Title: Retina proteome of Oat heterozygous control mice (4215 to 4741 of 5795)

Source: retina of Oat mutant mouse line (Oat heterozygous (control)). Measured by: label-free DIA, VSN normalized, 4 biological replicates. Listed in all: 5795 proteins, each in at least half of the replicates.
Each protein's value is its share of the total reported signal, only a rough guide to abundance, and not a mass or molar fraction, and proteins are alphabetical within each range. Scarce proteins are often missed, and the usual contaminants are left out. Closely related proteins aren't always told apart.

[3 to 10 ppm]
- 2310061I04Rik – RIKEN cDNA 2310061I04 gene
- Aagab – Alpha- and gamma-adaptin-binding protein p34
- Aars2 – Alanine--tRNA ligase, mitochondrial
- Abcc1 – Multidrug resistance-associated protein 1
- Abhd17a – Alpha/beta hydrolase domain-containing protein 17A
- Abl2 – Tyrosine-protein kinase ABL2
- Acat2 – Acetyl-CoA acetyltransferase, cytosolic
- Ace – Angiotensin-converting enzyme
- Ada – Adenosine deaminase
- Adam9 – Disintegrin and metalloproteinase domain-containing protein 9
- Adat1 – tRNA-specific adenosine deaminase 1
- Adgrb1 – Adhesion G protein-coupled receptor B1
- Akap10 – A-kinase anchor protein 10, mitochondrial
- Akap13 – A-kinase anchor protein 13
- Akt3 – RAC-gamma serine/threonine-protein kinase
- Aldh1l2 – Mitochondrial 10-formyltetrahydrofolate dehydrogenase
- Alg5 – Dolichyl-phosphate beta-glucosyltransferase
- Ankib1 – Ankyrin repeat and IBR domain-containing protein 1
- Arap1 – Arf-GAP with Rho-GAP domain, ANK repeat and PH domain-containing protein 1
- Arhgef18 – Rho guanine nucleotide exchange factor 18
- Arhgef2 – Rho guanine nucleotide exchange factor 2
- Arid4b – AT-rich interactive domain-containing protein 4B
- Arl2bp – ADP-ribosylation factor-like protein 2-binding protein
- Arl6ip4 – ADP-ribosylation factor-like protein 6-interacting protein 4
- Armcx4 – Armadillo repeat-containing, X-linked 4
- Atf7ip – Activating transcription factor 7-interacting protein 1
- Atg101 – Autophagy-related protein 101
- Atg16l1 – Autophagy-related protein 16-1
- Atg9a – Autophagy-related protein 9A
- Atm – Serine-protein kinase ATM
- Atp12a – Potassium-transporting ATPase alpha chain 2
- Atp5pf – ATP synthase peripheral stalk subunit F6, mitochondrial
- Atrn – Attractin
- Atxn1l – Ataxin-1-like
- Bag2 – BAG family molecular chaperone regulator 2
- Bap1 – Ubiquitin carboxyl-terminal hydrolase BAP1
- Bcl7a – B-cell CLL/lymphoma 7 protein family member A
- Bcor – BCL-6 corepressor
- Bcs1l – Mitochondrial chaperone BCS1
- Bdh2 – Dehydrogenase/reductase SDR family member 6
- Begain – Brain-enriched guanylate kinase-associated protein
- Bms1 – BMS1 homolog, ribosome assembly protein (Yeast)
- Bnip3l – BCL2/adenovirus E1B 19 kDa protein-interacting protein 3-like
- Brat1 – Integrator complex assembly factor BRAT1
- Brd1 – Bromodomain-containing protein 1
- Brf1 – Transcription factor IIIB 90 kDa subunit
- Brix1 – Ribosome biogenesis protein BRX1 homolog
- Btbd8 – BTB/POZ domain-containing protein 8
- Bud13 – BUD13 homolog
- Cabp5 – Calcium-binding protein 5
- Cacnb3 – Voltage-dependent L-type calcium channel subunit beta-3
- Cactin – Splicing factor Cactin
- Cand2 – Cullin-associated NEDD8-dissociated protein 2
- Capn5 – Calpain-5
- Card19 – Caspase recruitment domain-containing protein 19
- Ccdc186 – Coiled-coil domain-containing protein 186
- Ccdc51 – Mitochondrial potassium channel
- Ccdc90b – Coiled-coil domain-containing protein 90B, mitochondrial
- Ccdc91 – Coiled-coil domain-containing protein 91
- Ccz1 – Vacuolar fusion protein CCZ1 homolog
- Cdh13 – Cadherin-13
- Cdkn1c – Cyclin-dependent kinase inhibitor 1C
- Cdkn2aipnl – CDKN2AIP N-terminal-like protein
- Cep131 – Centrosomal protein of 131 kDa
- Cep43 – Centrosomal protein 43
- Cfap418 – Cilia- and flagella-associated protein 418
- Chd6 – Chromodomain-helicase-DNA-binding protein 6
- Ciao1 – Probable cytosolic iron-sulfur protein assembly protein CIAO1
- Cic – Protein capicua homolog
- Clp1 – Polyribonucleotide 5'-hydroxyl-kinase Clp1
- Cnot6l – CCR4-NOT transcription complex subunit 6-like
- Cnst – Consortin
- Cntfr – Ciliary neurotrophic factor receptor subunit alpha
- Cntrob – Centrobin
- Coq3 – Ubiquinone biosynthesis O-methyltransferase, mitochondrial
- Cpd – Carboxypeptidase D
- Cpeb3 – Cytoplasmic polyadenylation element-binding protein 3
- Cpeb4 – Cytoplasmic polyadenylation element-binding protein 4
- Cpne8 – Copine-8
- Cpsf4 – Cleavage and polyadenylation specificity factor subunit 4
- Cradd – Death domain-containing protein CRADD
- Cryba1 – Beta-crystallin A1
- Cryba4 – Beta-crystallin A4
- Crygb – Gamma-crystallin B
- Cstpp1 – Centriolar satellite-associated tubulin polyglutamylase complex regulator 1
- Ctcf – Transcriptional repressor CTCF
- Ctif – CBP80/20-dependent translation initiation factor
- Ctsf – Cathepsin F
- Cul9 – Cullin-9
- Cyp2d22 – Cytochrome P450 CYP2D22
- Dab1 – Disabled homolog 1
- Daxx – Death domain-associated protein 6
- Dbt – Lipoamide acyltransferase component of branched-chain alpha-keto acid dehydrogenase complex, mitochondrial
- Ddx20 – Probable ATP-dependent RNA helicase DDX20
- Ddx41 – Probable ATP-dependent RNA helicase DDX41
- Ddx47 – Probable ATP-dependent RNA helicase DDX47
- Ddx50 – ATP-dependent RNA helicase DDX50
- Dennd4c – DENN domain-containing protein 4C
- Dennd5a – DENN domain-containing protein 5A
- Dffb – DNA fragmentation factor subunit beta
- Dhx34 – Probable ATP-dependent RNA helicase DHX34
- Dhx35 – DEAH (Asp-Glu-Ala-His) box polypeptide 35
- Dicer1 – Endoribonuclease Dicer
- Dlgap1 – Disks large-associated protein 1
- Dnttip2 – Deoxynucleotidyltransferase terminal-interacting protein 2
- Dock3 – Dedicator of cytokinesis protein 3
- Dph6 – Diphthine--ammonia ligase
- Dst – Dystonin
- Dusp23 – Dual specificity protein phosphatase 23
- Dynll1 – Dynein light chain 1, cytoplasmic
- Ebp – 3-beta-hydroxysteroid-Delta(8),Delta(7)-isomerase
- Efnb3 – Ephrin-B3
- Egfr – Epidermal growth factor receptor
- Egln1 – Egl nine homolog 1
- Eif4e2 – Eukaryotic translation initiation factor 4E type 2
- Elmod1 – ELMO domain-containing protein 1
- Elp5 – Elongator complex protein 5
- Emsy – BRCA2-interacting transcriptional repressor EMSY
- Entpd5 – Ectonucleoside triphosphate diphosphohydrolase 5
- Epn3 – Epsin-3
- Eps15 – Epidermal growth factor receptor substrate 15
- Eps8 – Epidermal growth factor receptor kinase substrate 8
- Ercc4 – DNA repair endonuclease XPF
- Ess2 – Splicing factor ESS-2 homolog
- Ethe1 – Persulfide dioxygenase ETHE1, mitochondrial
- Exd2 – Exonuclease 3'-5' domain-containing protein 2
- F8a1 – 40-kDa huntingtin-associated protein
- Fam171a2 – Protein FAM171A2
- Fam210b – Protein FAM210B, mitochondrial
- Fbxo3 – F-box only protein 3
- Flvcr2 – Choline/ethanolamine transporter FLVCR2
- Fmn2 – Formin-2
- Fstl5 – Follistatin-related protein 5
- Fuom – Fucose mutarotase
- Fut8 – Alpha-(1,6)-fucosyltransferase
- Galc – Galactocerebrosidase
- Galnt13 – Polypeptide N-acetylgalactosaminyltransferase 13
- Galnt2 – Polypeptide N-acetylgalactosaminyltransferase 2
- Galnt7 – N-acetylgalactosaminyltransferase 7
- Gcc1 – GRIP and coiled-coil domain-containing protein 1
- Gemin4 – Gem (Nuclear organelle) associated protein 4
- Gfod2 – Glucose-fructose oxidoreductase domain-containing protein 2
- Ghitm – Growth hormone-inducible transmembrane protein
- Git2 – ARF GTPase-activating protein GIT2
- Gm16286 – MCG141091, isoform CRA_a
- Gm21992 – Predicted gene 21992
- Gnl3 – Guanine nucleotide-binding protein-like 3
- Gnl3l – Guanine nucleotide-binding protein-like 3-like protein
- Golm2 – Protein GOLM2
- Gpc1 – Glypican-1
- Gpr107 – Protein GPR107
- Grb10 – Growth factor receptor-bound protein 10
- Gria3 – Glutamate receptor 3
- Grm1 – Metabotropic glutamate receptor 1
- Grwd1 – Glutamate-rich WD repeat-containing protein 1
- Gsdme – Gasdermin-E
- Gsn – Gelsolin
- Gstk1 – Glutathione S-transferase kappa 1
- Gstm6 – Glutathione S-transferase Mu 6
- Gtf2h1 – General transcription factor IIH subunit 1
- Gtf2h2 – General transcription factor IIH subunit 2
- Gys1 – Glycogen [starch] synthase, muscle
- H6pd – GDH/6PGL endoplasmic bifunctional protein
- Hdac3 – Histone deacetylase 3
- Heca – Hdc homolog, cell cycle regulator
- Hgh1 – Protein HGH1 homolog
- Hmces – Abasic site processing protein HMCES
- Hmgcs2 – Hydroxymethylglutaryl-CoA synthase, mitochondrial
- Hspa1l – Heat shock 70 kDa protein 1-like
- Iah1 – Isoamyl acetate-hydrolyzing esterase 1 homolog
- Ift172 – Intraflagellar transport protein 172 homolog
- Ift74 – Intraflagellar transport protein 74 homolog
- Igf1r – Insulin-like growth factor 1 receptor
- Igf2r – Cation-independent mannose-6-phosphate receptor
- Igsf3 – Immunoglobulin superfamily member 3
- Impa2 – Inositol monophosphatase 2
- Insm1 – Insulinoma-associated protein 1
- Ints2 – Integrator complex subunit 2
- Ints6l – Integrator complex subunit 6-like
- Ipo8 – Importin-8
- Itfg2 – KICSTOR complex protein ITFG2
- Itga6 – Integrin alpha-6
- Kansl3 – KAT8 regulatory NSL complex subunit 3
- Kat6a – Histone acetyltransferase KAT6A
- Katnb1 – Katanin p80 WD40 repeat-containing subunit B1
- Kctd5 – BTB/POZ domain-containing protein KCTD5
- Kdm1b – Lysine-specific histone demethylase 1B
- Kdm2a – Lysine-specific demethylase 2A
- Kdm4c – Lysine-specific demethylase 4C
- Kdm5a – Lysine-specific demethylase 5A
- Klhdc2 – Kelch domain-containing protein 2
- Kmt2a – Histone-lysine N-methyltransferase 2A
- Larp4b – La-related protein 4B
- Larp6 – La-related protein 6
- Lars2 – Probable leucine--tRNA ligase, mitochondrial
- Leng8 – Leukocyte receptor cluster member 8 homolog
- Lmbrd2 – G-protein coupled receptor-associated protein LMBRD2
- Lmtk3 – Serine/threonine-protein kinase LMTK3
- Lrp2 – Low-density lipoprotein receptor-related protein 2
- Macrod2 – ADP-ribose glycohydrolase MACROD2
- Map2k7 – Dual specificity mitogen-activated protein kinase kinase 7
- Map3k7 – Mitogen-activated protein kinase kinase kinase 7
- Map7d1 – MAP7 domain-containing protein 1
- Map9 – Microtubule-associated protein 9
- Mapkap1 – Target of rapamycin complex 2 subunit MAPKAP1
- Mark1 – Serine/threonine-protein kinase MARK1
- Mau2 – MAU2 chromatid cohesion factor homolog
- Mblac1 – Metallo-beta-lactamase domain-containing protein 1
- Mcm3ap – Germinal-center associated nuclear protein
- Meaf6 – Chromatin modification-related protein MEAF6
- Meak7 – MTOR-associated protein MEAK7
- Med1 – Mediator of RNA polymerase II transcription subunit 1
- Mex3c – RNA-binding E3 ubiquitin-protein ligase MEX3C
- Micos13 – MICOS complex subunit MIC13
- Mier1 – Mesoderm induction early response protein 1
- Mif4gd – MIF4G domain-containing protein
- Mindy1 – Ubiquitin carboxyl-terminal hydrolase MINDY-1
- Mipep – Mitochondrial intermediate peptidase
- Mllt11 – Protein AF1q
- Mon1b – Vacuolar fusion protein MON1 homolog B
- Mpnd – MPN domain-containing protein
- Mpp1 – 55 kDa erythrocyte membrane protein
- Mpp7 – MAGUK p55 subfamily member 7
- Mrpl16 – Large ribosomal subunit protein uL16m
- Mrpl19 – Large ribosomal subunit protein bL19m
- Mrpl21 – Large ribosomal subunit protein bL21m
- Mrpl46 – Large ribosomal subunit protein mL46
- Mrps10 – Small ribosomal subunit protein uS10m
- Msantd2 – Myb/SANT-like DNA-binding domain-containing protein 2
- Mtcl2 – Microtubule cross-linking factor 2
- Mtres1 – Mitochondrial transcription rescue factor 1
- Mtus2 – Microtubule-associated tumor suppressor candidate 2 homolog
- Myo7a – Unconventional myosin-VIIa
- Nanp – N-acylneuraminate-9-phosphatase
- Nbn – Nibrin
- Ncan – Neurocan core protein
- Ndufaf2 – NADH dehydrogenase [ubiquinone] 1 alpha subcomplex assembly factor 2
- Nemf – Ribosome quality control complex subunit NEMF
- Nkiras2 – NF-kappa-B inhibitor-interacting Ras-like protein 2
- Nle1 – Notchless protein homolog 1
- Nolc1 – Nucleolar and coiled-body phosphoprotein 1
- Nop2 – 28S rRNA (cytosine-C(5))-methyltransferase
- Nop9 – Nucleolar protein 9
- Nrxn2 – Neurexin-2
- Nsd3 – Histone-lysine N-methyltransferase NSD3
- Nsmce4a – Non-structural maintenance of chromosomes element 4
- Ntng1 – Netrin-G1
- Ntpcr – Cancer-related nucleoside-triphosphatase homolog
- Ociad1 – OCIA domain-containing protein 1
- Ofd1 – Centriole and centriolar satellite protein OFD1
- Opn1mw – Medium-wave-sensitive opsin 1
- Pag1 – Phosphoprotein associated with glycosphingolipid-enriched microdomains 1
- Pank2 – Pantothenate kinase 2, mitochondrial
- Pard6b – Partitioning defective 6 homolog beta
- Paxip1 – PAX-interacting protein 1
- Pcdh10 – Protocadherin 10
- Pcf11 – Pre-mRNA cleavage complex 2 protein Pcf11
- Pde4d – 3',5'-cyclic-AMP phosphodiesterase 4D
- Pdk2 – [Pyruvate dehydrogenase (acetyl-transferring)] kinase isozyme 2, mitochondrial
- Pdzd8 – PDZ domain-containing protein 8
- Pelo – Protein pelota homolog
- Pgghg – Protein-glucosylgalactosylhydroxylysine glucosidase
- Pgs1 – CDP-diacylglycerol--glycerol-3-phosphate 3-phosphatidyltransferase, mitochondrial
- Phactr4 – Phosphatase and actin regulator 4
- Phip – PH-interacting protein
- Pih1d1 – PIH1 domain-containing protein 1
- Pik3c3 – Phosphatidylinositol 3-kinase catalytic subunit type 3
- Pip4p1 – Type 1 phosphatidylinositol 4,5-bisphosphate 4-phosphatase
- Pja1 – E3 ubiquitin-protein ligase Praja-1
- Pkp2 – Plakophilin-2
- Pla2g15 – Lysosomal phospholipase A and acyltransferase
- Plekho2 – Pleckstrin homology domain-containing family O member 2
- Plod3 – Multifunctional procollagen lysine hydroxylase and glycosyltransferase LH3
- Pnisr – Arginine/serine-rich protein PNISR
- Pnkd – Probable thioesterase PNKD
- Pnma8b – PNMA family member 8B
- Pofut1 – GDP-fucose protein O-fucosyltransferase 1
- Pold3 – DNA polymerase delta subunit 3
- Polr3c – DNA-directed RNA polymerase III subunit RPC3
- Pomk – Protein O-mannose kinase
- Pot1 – Protection of telomeres protein 1
- Pou2f1 – POU domain, class 2, transcription factor 1
- Ppp1r12c – Protein phosphatase 1 regulatory subunit 12C
- Ppp2r5a – Serine/threonine-protein phosphatase 2A 56 kDa regulatory subunit alpha isoform
- Ppp6r2 – Serine/threonine-protein phosphatase 6 regulatory subunit 2
- Prmt6 – Protein arginine N-methyltransferase 6
- Prodh – Proline dehydrogenase 1, mitochondrial
- Proser1 – Proline and serine-rich protein 1
- Prune2 – Protein prune homolog 2
- Psd – PH and SEC7 domain-containing protein 1
- Psmg4 – Proteasome assembly chaperone 4
- Ptar1 – Protein prenyltransferase alpha subunit repeat containing 1
- Ptdss2 – Phosphatidylserine synthase 2
- Pten – Phosphatidylinositol 3,4,5-trisphosphate 3-phosphatase and dual-specificity protein phosphatase PTEN
- Ptgr1 – Prostaglandin reductase 1
- Ptgr3 – Prostaglandin reductase-3
- Ptprg – Receptor-type tyrosine-protein phosphatase gamma
- Pum3 – Pumilio homolog 3
- Pycr1 – Pyrroline-5-carboxylate reductase 1, mitochondrial
- Pzp – Pregnancy zone protein
- Q3TQI7 – Splicing factor C9orf78 homolog
- Q5EBG8 – Uncharacterized protein C1orf50 homolog
- Q80X32 – UPF0461 protein C5orf24 homolog
- Q922M7 – Ashwin
- Qki – KH domain-containing RNA-binding protein QKI
- R3hdm1 – R3H domain-containing 1
- Rab11a – Ras-related protein Rab-11A
- Rabepk – Rab9 effector protein with kelch motifs
- Rad50 – DNA repair protein RAD50
- Ralgapb – Ral GTPase-activating protein subunit beta
- Ranbp6 – Ran-binding protein 6
- Rasal2 – RAS protein activator-like 2
- Rb1 – Retinoblastoma-associated protein
- Rbfox3 – RNA binding protein fox-1 homolog 3
- Rbl2 – Retinoblastoma-like protein 2
- Rbm12b1 – RNA-binding protein 12B-A
- Rbm33 – RNA-binding protein 33
- Rbpj – Recombining binding protein suppressor of hairless
- Rcn3 – Reticulocalbin-3
- Rexo2 – Oligoribonuclease, mitochondrial
- Rfc4 – Replication factor C subunit 4
- Rfc5 – Replication factor C subunit 5
- Rgs10 – Regulator of G-protein signaling 10
- Rictor – Rapamycin-insensitive companion of mTOR
- Rif1 – Telomere-associated protein RIF1
- Rims2 – Regulating synaptic membrane exocytosis protein 2
- Rit2 – GTP-binding protein Rit2
- Rmnd5a – E3 ubiquitin-protein ligase RMND5A
- Rnf114 – E3 ubiquitin-protein ligase RNF114
- Rnf126 – E3 ubiquitin-protein ligase RNF126
- Rnf213 – E3 ubiquitin-protein ligase RNF213
- Rpap1 – RNA polymerase II-associated protein 1
- Rpl7l1 – Large ribosomal subunit protein uL30-like 1
- Rpp25l – Ribonuclease P protein subunit p25-like protein
- Rrp1 – Ribosomal RNA processing protein 1 homolog A
- Sbno2 – Protein strawberry notch homolog 2
- Scaf1 – Splicing factor, arginine/serine-rich 19
- Scamp2 – Secretory carrier-associated membrane protein 2
- Scpep1 – Retinoid-inducible serine carboxypeptidase
- Sdf4 – 45 kDa calcium-binding protein
- Sec14l1 – SEC14-like protein 1
- Selenos – Selenoprotein S
- Serpina1d – Alpha-1-antitrypsin 1-4
- Serpinb6 – Serpin B6
- Sestd1 – SEC14 domain and spectrin repeat-containing protein 1
- Setd1b – Histone-lysine N-methyltransferase SETD1B
- Sh3bgrl2 – SH3 domain-binding glutamic acid-rich-like protein 2
- Shprh – E3 ubiquitin-protein ligase SHPRH
- Sigmar1 – Sigma non-opioid intracellular receptor 1
- Sirt5 – NAD-dependent protein deacylase sirtuin-5, mitochondrial
- Six3 – Homeobox protein SIX3
- Six6 – Homeobox protein SIX6
- Slc18a3 – Vesicular acetylcholine transporter
- Slc22a17 – Solute carrier family 22 member 17
- Slc25a51 – Mitochondrial nicotinamide adenine dinucleotide transporter SLC25A51
- Slc2a13 – Proton myo-inositol cotransporter
- Slc30a1 – Proton-coupled zinc antiporter SLC30A1
- Slc33a1 – Acetyl-coenzyme A transporter 1
- Slc38a10 – Solute carrier family 38 member 10
- Slc4a1 – Band 3 anion transport protein
- Slc4a5 – Electrogenic sodium bicarbonate cotransporter 4
- Slc6a17 – Sodium-dependent neutral amino acid transporter SLC6A17
- Slco1a4 – Solute carrier organic anion transporter family member 1A4
- Slit2 – Slit homolog 2 protein
- Slx9 – Ribosome biogenesis protein SLX9 homolog
- Smg6 – Telomerase-binding protein EST1A
- Sort1 – Sortilin
- Spart – Spartin
- Spen – Msx2-interacting protein
- Spice1 – Spindle and centriole-associated protein 1
- Spns1 – Protein spinster homolog 1
- Srrm3 – Serine/arginine repetitive matrix protein 3
- St18 – Suppression of tumorigenicity 18 protein
- Stk25 – Serine/threonine-protein kinase 25
- Stmn3 – Stathmin-3
- Sufu – Suppressor of fused homolog
- Surf2 – Surfeit locus protein 2
- Suz12 – Polycomb protein Suz12
- Taco1 – Translational activator of cytochrome c oxidase 1
- Taf5 – Transcription initiation factor TFIID subunit 5
- Taok1 – Serine/threonine-protein kinase TAO1
- Taok3 – Serine/threonine-protein kinase TAO3
- Tarbp2 – RISC-loading complex subunit TARBP2
- Tbc1d19 – TBC1 domain family, member 19
- Tbc1d22b – TBC1 domain family, member 22B
- Tbck – TBC domain-containing protein kinase-like protein
- Tbp – TATA-box-binding protein
- Tbx2 – T-box transcription factor TBX2
- TCAIM – T-cell activation inhibitor, mitochondrial
- Tdp1 – Tyrosyl-DNA phosphodiesterase 1
- Telo2 – Telomere length regulation protein TEL2 homolog
- Tenm2 – Teneurin-2
- Tent4b – Terminal nucleotidyltransferase 4B
- Thumpd3 – tRNA (guanine(6)-N(2))-methyltransferase THUMP3
- Timm9 – Mitochondrial import inner membrane translocase subunit Tim9
- Tm9sf1 – Transmembrane 9 superfamily member 1
- Tmed8 – Protein TMED8
- Tmem201 – Transmembrane protein 201
- Tmem222 – Transmembrane protein 222
- Tmem260 – Protein O-mannosyl-transferase TMEM260
- Tmppe – Transmembrane protein with metallophosphoesterase domain
- Tmtc3 – Protein O-mannosyl-transferase TMTC3
- Tmub1 – Transmembrane and ubiquitin-like domain-containing protein 1
- Tonsl – Tonsoku-like protein
- Tox – Thymocyte selection-associated high mobility group box protein TOX
- Trappc10 – Trafficking protein particle complex subunit 10
- Trip4 – Activating signal cointegrator 1
- Trmt1 – tRNA (guanine(26)-N(2))-dimethyltransferase
- Trmu – Mitochondrial tRNA-specific 2-thiouridylase 1
- Tsen15 – tRNA-splicing endonuclease subunit Sen15
- Ttc19 – Tetratricopeptide repeat protein 19, mitochondrial
- Ttc21b – Tetratricopeptide repeat protein 21B
- Ttc9c – Tetratricopeptide repeat protein 9C
- Tubgcp6 – Gamma-tubulin complex component 6
- Tyw3 – tRNA wybutosine-synthesizing protein 3 homolog
- Uap1l1 – UDP-N-acetylhexosamine pyrophosphorylase-like protein 1
- Ube3b – Ubiquitin-protein ligase E3B
- Uhrf1bp1 – UHRF1 (ICBP90)-binding protein 1
- Uqcc1 – Ubiquinol-cytochrome c reductase complex assembly factor 1
- Uros – Uroporphyrinogen-III synthase
- Use1 – Vesicle transport protein USE1
- Usp24 – Ubiquitin carboxyl-terminal hydrolase 24
- Usp25 – Ubiquitin carboxyl-terminal hydrolase 25
- Utp18 – U3 small nucleolar RNA-associated protein 18 homolog
- Vangl2 – Vang-like protein 2
- Vezt – Vezatin
- Vps13a – Intermembrane lipid transfer protein VPS13A
- Washc1 – WASH complex subunit 1
- Wdr33 – pre-mRNA 3' end processing protein WDR33
- Wdr4 – tRNA (guanine-N(7)-)-methyltransferase non-catalytic subunit WDR4
- Wdr45 – WD repeat domain phosphoinositide-interacting protein 4
- Wdr45b – WD repeat domain phosphoinositide-interacting protein 3
- Wdr70 – WD repeat-containing protein 70
- Wnk1 – Serine/threonine-protein kinase WNK1
- Xab2 – Pre-mRNA-splicing factor SYF1
- Ybx2 – Y-box-binding protein 2
- Yes1 – Tyrosine-protein kinase Yes
- Yif1a – Protein YIF1A
- Ythdf1 – YTH domain-containing family protein 1
- Zer1 – Protein zer-1 homolog
- Zfand1 – AN1-type zinc finger protein 1
- Zfp292 – Zinc finger protein 292
- Zfp362 – Zinc finger protein 362
- Zfp39 – Zinc finger protein 39
- Zfp62 – Zinc finger protein 62
- Zfpl1 – Zinc finger protein-like 1
- Znf143 – Zinc finger protein 143
- Znf609 – Zinc finger protein 609
- Znf629 – Zinc finger protein 629
- Zng1 – Zinc-regulated GTPase metalloprotein activator 1
- Zscan26 – Zinc finger and SCAN domain-containing protein 26
- Zwint – Outer kinetochore KNL1 complex subunit ZWINT

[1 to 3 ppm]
- Abhd17b – Alpha/beta hydrolase domain-containing protein 17B
- Angel2 – Protein angel homolog 2
- Arhgap24 – Rho GTPase-activating protein 24
- Armh3 – Armadillo-like helical domain-containing protein 3
- Asap1 – Arf-GAP with SH3 domain, ANK repeat and PH domain-containing protein 1
- B3glct – Beta-1,3-glucosyltransferase
- Baz2a – Bromodomain adjacent to zinc finger domain protein 2A
- Bmi1 – Polycomb complex protein BMI-1
- Cep290 – Centrosomal protein of 290 kDa
- Ciao3 – Cytosolic iron-sulfur assembly component 3
- Commd7 – COMM domain-containing protein 7
- Cpt1c – Palmitoyl thioesterase CPT1C
- Cr1l – Complement component receptor 1-like protein
- Crtc3 – CREB-regulated transcription coactivator 3
- Cul7 – Cullin-7
- Cyhr1 – Cysteine and histidine-rich protein 1
- Dglucy – D-glutamate cyclase, mitochondrial
- Dpcd – Protein DPCD
- Dync2i2 – Cytoplasmic dynein 2 intermediate chain 2
- Ercc6 – DNA excision repair protein ERCC-6
- Eya3 – Protein phosphatase EYA3
- Gabra3 – Gamma-aminobutyric acid receptor subunit alpha-3
- Gemin5 – Gem-associated protein 5
- Gm10358 – Glyceraldehyde-3-phosphate dehydrogenase
- Gmds – GDP-mannose 4,6 dehydratase
- Golim4 – Golgi integral membrane protein 4
- Gpr180 – Integral membrane protein GPR180
- Hax1 – HCLS1-associated protein X-1
- Hs1bp3 – HCLS1-binding protein 3
- Irf2bp2 – Interferon regulatory factor 2-binding protein 2
- Kbtbd2 – Kelch repeat and BTB domain-containing protein 2
- Kcnd3 – A-type voltage-gated potassium channel KCND3
- Kif19 – Kinesin-like protein KIF19
- Ksr1 – Kinase suppressor of Ras 1
- Lrch2 – Leucine-rich repeat and calponin homology domain-containing protein 2
- Magi3 – Membrane-associated guanylate kinase, WW and PDZ domain-containing protein 3
- Mapk14 – Mitogen-activated protein kinase 14
- Med27 – Mediator of RNA polymerase II transcription subunit 27
- Mex3a – Mex3 RNA-binding family member A
- Mical1 – [F-actin]-monooxygenase MICAL1
- Mrpl13 – Large ribosomal subunit protein uL13m
- Myo1c – Unconventional myosin-Ic
- Nck1 – SH2/SH3 adapter protein Nck1
- Nfya – Nuclear transcription factor Y subunit alpha
- Nxnl1 – Nucleoredoxin-like protein 1
- Osbpl6 – Oxysterol-binding protein-related protein 6
- Pigo – GPI ethanolamine phosphate transferase 3, catalytic subunit
- Pnp2 – Purine nucleoside phosphorylase
- Q9CYI0 – Protein Njmu-R1
- Rims3 – Regulating synaptic membrane exocytosis protein 3
- Rlf – Rearranged L-myc fusion sequence
- Rps6kb1 – Ribosomal protein S6 kinase beta-1
- Sar1a – Small COPII coat GTPase SAR1A
- Senp1 – Sentrin-specific protease 1
- Sh3kbp1 – SH3 domain-containing kinase-binding protein 1
- Slc4a3 – Anion exchange protein 3
- Sp2 – Transcription factor Sp2
- Spg7 – Mitochondrial inner membrane m-AAA protease component paraplegin
- Srrm4 – Serine/arginine repetitive matrix protein 4
- Stx8 – Syntaxin-8
- Sult4a1 – Sulfotransferase 4A1
- Svop – Synaptic vesicle 2-related protein
- Tamm41 – Phosphatidate cytidylyltransferase, mitochondrial
- Tax1bp1 – Tax1-binding protein 1 homolog
- Thada – tRNA (32-2'-O)-methyltransferase regulator THADA
- Tmem209 – Transmembrane protein 209
- Top3b – DNA topoisomerase 3-beta-1
- Trim67 – Tripartite motif-containing protein 67
- Trip11 – Thyroid hormone receptor interactor 11
- Tulp3 – Tubby-related protein 3
- Tut1 – Speckle targeted PIP5K1A-regulated poly(A) polymerase
- Wasf2 – Actin-binding protein WASF2
- Zfp384 – Zinc finger protein 384
- Zfp644 – Zinc finger protein 644
- Znf280d – Zinc finger protein 280D